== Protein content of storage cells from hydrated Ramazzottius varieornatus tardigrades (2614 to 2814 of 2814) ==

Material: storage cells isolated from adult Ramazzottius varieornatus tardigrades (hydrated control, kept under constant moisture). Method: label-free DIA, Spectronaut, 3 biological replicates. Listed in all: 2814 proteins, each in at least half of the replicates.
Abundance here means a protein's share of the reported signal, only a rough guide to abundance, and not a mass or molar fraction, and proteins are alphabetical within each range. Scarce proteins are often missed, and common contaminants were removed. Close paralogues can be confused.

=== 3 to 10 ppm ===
Gene	Protein name
RvY_00416-1	Cullin-5
RvY_00581-1	polo kinase
RvY_00784-1	Large ribosomal subunit protein mL45
RvY_00914-1	Uncharacterized protein
RvY_00998-1	Uncharacterized protein
RvY_01384-1	Fibronectin type-III domain-containing protein
RvY_01504-1	Sid-1a
RvY_01585-1	Uncharacterized protein
RvY_01591-1	Splicing factor U2AF subunit
RvY_01621-1	E3 ubiquitin-protein ligase CHIP
RvY_01765-1	BTB domain-containing protein
RvY_01826-1	Transcription elongation factor
RvY_01972-1	Trafficking protein particle complex subunit 6B
RvY_02111-1	glutathione transferase
RvY_02133-1	F-box domain-containing protein
RvY_02521-1	Uncharacterized protein
RvY_02560-1	Bms1-type G domain-containing protein
RvY_03236-1	Pyridoxal kinase
RvY_03276-1	RRM domain-containing protein
RvY_03479-1	Uncharacterized protein
RvY_03764-1	Uncharacterized protein
RvY_04442-1	Nucleotide exchange factor SIL1
RvY_04485-1	Chitin-binding type-2 domain-containing protein
RvY_04772-1	PCI domain-containing protein
RvY_05109-1	Small ribosomal subunit protein mS25
RvY_05148-1	Uncharacterized protein
RvY_05194-1	Thioredoxin domain-containing protein
RvY_05260-1	Acyl-CoA dehydrogenase/oxidase C-terminal domain-containing protein
RvY_05306-1	Methyltransferase type 11 domain-containing protein
RvY_05382-1	Uncharacterized protein
RvY_05528-1	Hormone-sensitive lipase
RvY_05610-1	3-oxo-5alpha-steroid 4-dehydrogenase (NADP(+))
RvY_05951-1	Neuroblastoma-amplified sequence
RvY_05974-1	LRRCT domain-containing protein
RvY_05989-1	PDZ domain-containing protein
RvY_06075	Uncharacterized protein
RvY_06137-1	Uncharacterized protein
RvY_06172-1	RNA-binding protein Luc7-like 2
RvY_06264-1	S1 motif domain-containing protein
RvY_06473	Ileal sodium/bile acid cotransporter
RvY_06626-1	Sidoreflexin
RvY_06716-1	G-protein coupled receptors family 2 profile 1 domain-containing protein
RvY_06985	Cytochrome P450
RvY_07000-1	Amyloid-beta-like protein
RvY_07675-1	COP9 signalosome complex subunit 3
RvY_07835-1	Chitin-binding type-2 domain-containing protein
RvY_08023-1	FIT family protein
RvY_08159-1	RRM domain-containing protein
RvY_08349-1	Nuclear pore protein
RvY_08351-1	Deoxynucleoside kinase domain-containing protein
RvY_08534-1	Alpha-1,3-glucosyltransferase
RvY_08657-1	Peptidase metallopeptidase domain-containing protein
RvY_08661-1	Macoilin
RvY_08761-1	Mediator of RNA polymerase II transcription subunit 11
RvY_08807-1	Importin N-terminal domain-containing protein
RvY_08851-1	Uncharacterized protein
RvY_08937-1	Uncharacterized protein
RvY_09006	Uncharacterized protein
RvY_09046-1	Sorbin and SH3 domain-containing protein 1
RvY_09195	RING-type domain-containing protein
RvY_09228-1	Thioredoxin domain-containing protein
RvY_09254-1	Dystrophin
RvY_09420-1	Mitochondrial import inner membrane translocase subunit Tim21
RvY_09428-1	DUF1731 domain-containing protein
RvY_09492-1	polyribonucleotide nucleotidyltransferase
RvY_09992-1	Calponin-homology (CH) domain-containing protein
RvY_10089-1	Polypeptide N-acetylgalactosaminyltransferase
RvY_10237-1	Large ribosomal subunit protein uL29m
RvY_10257-1	tRNA (adenine(58)-N(1))-methyltransferase non-catalytic subunit TRM6
RvY_10514-1	Sas10 C-terminal domain-containing protein
RvY_10521	Oligopeptide transporter 1
RvY_10703-1	IF rod domain-containing protein
RvY_10773-1	Probable ATP-dependent RNA helicase DDX23
RvY_11475-1	PDZ domain-containing protein
RvY_11638-1	EF-hand domain-containing protein
RvY_11889	Major facilitator superfamily (MFS) profile domain-containing protein
RvY_11968-1	Ankyrin repeat domain-containing protein
RvY_12014-1	Uncharacterized protein
RvY_12396-1	Major facilitator superfamily (MFS) profile domain-containing protein
RvY_12510	Alpha-methylacyl-CoA racemase
RvY_12974-1	Uncharacterized protein
RvY_13249-1	Conserved oligomeric Golgi complex subunit 8
RvY_13262-1	Uncharacterized protein
RvY_13611-1	Uncharacterized protein
RvY_13681-1	Uncharacterized protein
RvY_13840-1	RNA helicase
RvY_13876-1	FERM domain-containing protein
RvY_13881-1	BOS complex subunit NCLN
RvY_13889-1	Uncharacterized protein
RvY_13968	Nitrilase and fragile histidine triad fusion protein NitFhit
RvY_14127-1	LolA-like domain-containing protein
RvY_14274-1	26S proteasome regulatory subunit 6B
RvY_14535-1	VWFC domain-containing protein
RvY_14596-1	Rad21/Rec8-like protein N-terminal domain-containing protein
RvY_14689-1	Alpha-1,3/1,6-mannosyltransferase ALG2
RvY_14718-1	PDZ domain-containing protein
RvY_15019-1	Cytochrome b5 heme-binding domain-containing protein
RvY_15197-1	Lysosomal Pro-X carboxypeptidase
RvY_15416	PDZ domain-containing protein
RvY_15600-1	MHD domain-containing protein
RvY_15782-1	BTB domain-containing protein
RvY_15911-1	Nucleolar GTP-binding protein 1
RvY_15966-1	Exosome complex exonuclease RRP44
RvY_16062	maleylacetoacetate isomerase
RvY_16150-1	Raptor N-terminal CASPase-like domain-containing protein
RvY_16357-1	maleylacetoacetate isomerase
RvY_16388-1	Protoporphyrinogen oxidase
RvY_16400	Calcineurin-like phosphoesterase domain-containing protein
RvY_16409-1	Small ribosomal subunit protein uS7 domain-containing protein
RvY_16775	EF-hand domain-containing protein
RvY_16811-1	Uncharacterized protein
RvY_16963-1	Ubiquitin carboxyl-terminal hydrolase
RvY_16988-1	Uncharacterized protein
RvY_17037-1	J domain-containing protein
RvY_17099	Uncharacterized protein
RvY_17106-1	Protein quiver
RvY_17525-1	WH1 domain-containing protein
RvY_17665	MRH domain-containing protein
RvY_17677-1	Uncharacterized protein
RvY_17848-1	Uncharacterized protein
RvY_17850-1	RING-CH-type domain-containing protein
RvY_17916-1	Choline/carnitine acyltransferase domain-containing protein
RvY_18336-1	BTB domain-containing protein
RvY_18400-1	Vacuolar protein sorting-associated protein 51 homolog
RvY_18499-1	Large ribosomal subunit protein bL21m
RvY_18554-1	Phosphatidylinositol 3-kinase regulatory subunit alpha
RvY_18636-1	U3 small nucleolar ribonucleoprotein protein MPP10
RvY_18891	Uncharacterized protein
RvY_18941-1	THAP-type domain-containing protein
RvY_18956-1	SART-1 family protein
RvY_19002-1	Dedicator of cytokinesis protein 7
RvY_19154-1	Uncharacterized protein
RvY_19489-1	Maestro/Maestro-like HEAT-repeats domain-containing protein

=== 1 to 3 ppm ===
Symbol	Protein name
RvY_00867-1	Cleft lip and palate transmembrane protein 1
RvY_01033	FHA domain-containing protein
RvY_01181-1	Tr-type G domain-containing protein
RvY_01618-1	Uncharacterized protein
RvY_01659-1	Nucleoside diphosphate-linked moiety X motif 6
RvY_02307-1	Uncharacterized protein
RvY_02443-1	Uncharacterized protein
RvY_02550-1	Myosin-VIIa
RvY_03471-1	LanC-like protein 2
RvY_03483-1	Uncharacterized protein
RvY_03528-1	Protein SEC13 homolog
RvY_03819-1	Peptidase S1 domain-containing protein
RvY_04806-1	Uncharacterized protein
RvY_04984	Unconventional myosin-XV
RvY_05142-1	Uncharacterized protein
RvY_05941	RRM domain-containing protein
RvY_06122-1	Phosphatidylinositol-3,4,5-trisphosphate 3-phosphatase
RvY_06477	J domain-containing protein
RvY_06585-1	Peripheral subunit-binding (PSBD) domain-containing protein
RvY_07017-1	Enoyl reductase (ER) domain-containing protein
RvY_07230	Sugar phosphate phosphatase
RvY_07385-1	Endonuclease/exonuclease/phosphatase domain-containing protein
RvY_07878	Uncharacterized protein
RvY_08185-1	Target of rapamycin complex subunit lst8
RvY_08677-1	Misato Segment II tubulin-like domain-containing protein
RvY_09132	Macro domain-containing protein
RvY_09158-1	Dolichyl-phosphate beta-glucosyltransferase
RvY_09310	Histone deacetylase interacting domain-containing protein
RvY_10649-1	Inositol hexakisphosphate and diphosphoinositol-pentakisphosphate kinase
RvY_11006-1	HEAT repeat-containing protein 1
RvY_12374	Beta-catenin-interacting ICAT domain-containing protein
RvY_12747-1	ShKT domain-containing protein
RvY_12820-1	DNA-directed RNA polymerase II subunit J
RvY_12938-1	U6 snRNA-associated Sm-like protein LSm2
RvY_12955-1	39S ribosomal protein L41, mitochondrial
RvY_13645	Uncharacterized protein
RvY_13980-1	P-type Cu(+) transporter
RvY_14128-1	Polymerase nucleotidyl transferase domain-containing protein
RvY_14347-1	Uncharacterized protein
RvY_15082-1	Glutaminyl-peptide cyclotransferase
RvY_15532-1	Uncharacterized protein
RvY_15740-1	Small ribosomal subunit protein mS29
RvY_15841-1	Cystatin domain-containing protein
RvY_17022-1	Sulfotransferase domain-containing protein
RvY_17149-1	Uncharacterized protein
RvY_17310-1	superoxide dismutase
RvY_17711	VPS37 C-terminal domain-containing protein
RvY_17887-1	BMERB domain-containing protein
RvY_17933-1	DM14 domain-containing protein
RvY_17987	Phosphatidylinositol-4,5-bisphosphate 4-phosphatase
RvY_18144-1	ENTH domain-containing protein
RvY_18473	UAS domain-containing protein
RvY_18523-1	Peptidase C1A papain C-terminal domain-containing protein
RvY_18863-1	protein-serine/threonine phosphatase
RvY_18945-1	Uncharacterized protein

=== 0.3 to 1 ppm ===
Gene	Description
RvY_05231-1	1-phosphatidylinositol 4,5-bisphosphate phosphodiesterase
RvY_08091	Nucleoporin Nup88
RvY_09208-1	V-SNARE coiled-coil homology domain-containing protein
RvY_09544-1	Uncharacterized protein
RvY_09830	Sema domain-containing protein
RvY_12093-0	CAHS10
RvY_12376-1	HECT-type E3 ubiquitin transferase
RvY_13655-1	sphingomyelin phosphodiesterase
RvY_15062-1	DNA polymerase delta subunit 4
RvY_15520-1	Uncharacterized protein
RvY_18071-1	Phosphoinositide phospholipase C
RvY_18972-1	RRM domain-containing protein

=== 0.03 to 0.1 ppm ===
Gene	Protein
RvY_08829-1	NOT2/NOT3/NOT5 C-terminal domain-containing protein